Timm50 (Mitochondrial import inner membrane translocase subunit TIM50), Rattus norvegicus

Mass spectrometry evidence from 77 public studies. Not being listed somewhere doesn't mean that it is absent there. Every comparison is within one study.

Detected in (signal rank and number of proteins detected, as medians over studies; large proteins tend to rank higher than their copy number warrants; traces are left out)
left ventricle; rank 650 of 5400 (1 study)
cultured neuronal cells; rank 760 of 6300 (1 study)
right ventricle; rank 700 of 5300 (1 study)
atrial cardiomyocytes; rank 710 of 4400 (1 study)
R28 cells; rank 730 of 4200 (1 study)
Sertoli cells; rank 800 of 4400 (1 study)
NR8383 cells; rank 960 of 6000 (1 study)
left atrium; rank 990 of 5600 (1 study)
right atrium; rank 1000 of 5700 (1 study)
spermatocytes; rank 900 of 4300 (1 study)
heart; rank 790 of 3200 (10 studies, middle half 560 to 840)
cerebellum molecular layer; rank 1100 of 5100 (1 study)
skeletal muscle; rank 880 of 3400 (1 study)
INS-1E cells; rank 1200 of 6300 (2 studies, 820 to 1700)
spermatids; rank 1000 of 4200 (1 study)
primitive heart tube; rank 1400 of 7100 (1 study)
oligodendrocyte precursor cells; rank 950 of 3400 (1 study)
PC12 cells; rank 980 of 3600 (1 study)
heart left ventricle; rank 950 of 3300 (4 studies, 680 to 2000)
kidney tubules; rank 1300 of 5900 (1 study)
astrocytes; rank 1000 of 3700 (1 study)
heart primordium; rank 1500 of 7200 (1 study)
cerebellar white matter; rank 1200 of 4900 (1 study)
cardiomyocytes; rank 1000 of 3500 (2 studies, 750 to 1300)
kidney; rank 1400 of 6200 (4 studies, 970 to 2200)
liver; rank 1100 of 3600 (8 studies, middle half 1100 to 1200)
cardiac fibroblasts; rank 1000 of 2800 (1 study)
cortical neurons; rank 1300 of 4700 (1 study)
spinal cord; rank 1600 of 6700 (2 studies, 1200 to 1900)
cerebral cortex; rank 1200 of 3900 (1 study)
lung; rank 1800 of 7600 (2 studies, 1100 to 2400)
INS-1 cells; rank 1600 of 5000 (1 study)
bone marrow mesenchymal stromal cells; rank 1900 of 7300 (1 study)
prostate; rank 1400 of 3900 (1 study)
testis; rank 1600 of 4400 (2 studies, 1300 to 1800)
hippocampus; rank 1700 of 4600 (8 studies, middle half 1400 to 1800)
trigeminal ganglion; rank 1700 of 4800 (1 study)
cochlea; rank 1100 of 2000 (1 study)
RCS cells; rank 1500 of 3400 (1 study)
neurointermediate lobe of pituitary; rank 2200 of 7000 (1 study)
glomerulus; rank 2100 of 6200 (1 study)
nucleus accumbens; rank 2100 of 5900 (2 studies, 1800 to 2300)
primary hepatocytes; rank 1300 of 2200 (1 study)
ovary; rank 1400 of 2400 (1 study)
neocortex; rank 1700 of 3300 (1 study)
submandibular gland; rank 2000 of 4700 (1 study)
brain; rank 1800 of 3300 (3 studies, 1400 to 2000)
medial amygdala; rank 2100 of 4500 (1 study)
frontal cortex; rank 2400 of 5800 (2 studies, 1700 to 3100)
cardiomyocyte-neuron co-culture; rank 1600 of 2500 (1 study)
thymus; rank 2200 of 3800 (1 study)

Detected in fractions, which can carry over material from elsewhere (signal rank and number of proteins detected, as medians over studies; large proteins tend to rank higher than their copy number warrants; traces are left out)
INS-1E cells, membranes; rank 330 of 9300 (1 study)
kidney, mitochondria; rank 160 of 810 (1 study)
INS-1E cells, nucleus; rank 640 of 9300 (1 study)
right ventricle, mitochondria; rank 510 of 2500 (1 study)
L6 myoblasts, membranes; rank 1000 of 6200 (1 study)
hippocampus, synaptosomes; rank 600 of 2100 (1 study)
liver, microsomes; rank 1300 of 5400 (1 study)

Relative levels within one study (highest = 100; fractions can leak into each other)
left ventricle 100, right ventricle 96, right atrium 53, left atrium 49
fractions of INS-1E cells: membranes 100, nucleus 70, whole 35, cytoplasm 1

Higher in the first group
rat RCS chondrosarcoma cells; Torin1 vs untreated, wild type: 1.6× (n=4)

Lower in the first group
neonatal rat ventricular myocytes in culture; Tbx18 transduction vs GFP transduction: 1.4× (n=5)

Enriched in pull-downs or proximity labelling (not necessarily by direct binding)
anti-HA pull-downs from rat INS-1E cells; Tent5a wild-type pull-down vs uninduced control pull-down: quantified only in Tent5a WT (n=4)
anti-HA pull-downs from rat INS-1E cells; catalytically inactive Tent5a M1 pull-down vs uninduced control pull-down: quantified only in Tent5a M1 (n=4)
RFP-Trap pull-downs from neonatal rat ventricular myocytes; PDE2A2-mCherry pull-down vs mCherry alone: 2× (n=3)

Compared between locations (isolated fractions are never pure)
Rattus norvegicus; cardiac fibroblasts vs cardiomyocytes: 1.8× lower (n=3)
Rattus norvegicus INS-1E cells; cytoplasm vs total lysate: 60× lower (n=3)
Rattus norvegicus INS-1E cells; membrane fraction vs total lysate: 2.3× higher (n=3)
Rattus norvegicus INS-1E cells; nucleus vs total lysate: 1.9× higher (n=3)
Rattus norvegicus; tubules vs glomeruli, after ex vivo perifusion: 2.6× higher (n=3)
heart tissue of rats; left atrium vs left ventricle: 2× lower (n=3)
Rattus norvegicus; lung vs kidney: 1.7× lower (n=4)
heart tissue of rats; right atrium vs right ventricle: 1.8× lower (n=3)
Rattus norvegicus; testis vs kidney: 1.7× lower (n=4)